== Schizosaccharomyces pombe Dynamin-related protein dnm1 (dnm1) ==

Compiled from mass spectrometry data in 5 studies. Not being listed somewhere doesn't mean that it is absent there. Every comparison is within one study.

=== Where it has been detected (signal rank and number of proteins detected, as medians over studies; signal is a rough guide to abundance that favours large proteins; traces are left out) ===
- cultured cells  rank 910 of 2400 (3 studies, 880 to 930)

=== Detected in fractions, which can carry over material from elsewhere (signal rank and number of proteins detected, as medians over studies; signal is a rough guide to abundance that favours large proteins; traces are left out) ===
- cultured cells, culture medium  rank 560 of 2800 (1 study)

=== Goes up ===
- fission yeast p41-nmt1:slp1 cells grown in EMM | thiamine (6 h, slp1 repression) vs 0 h | 1.5x (n=4)
- Schizosaccharomyces pombe whole-cell lysates | phosphate-free medium for 12 h vs before starvation | 1.4x
- Schizosaccharomyces pombe whole-cell lysates | phosphate-free medium for 24 h vs before starvation | 1.8x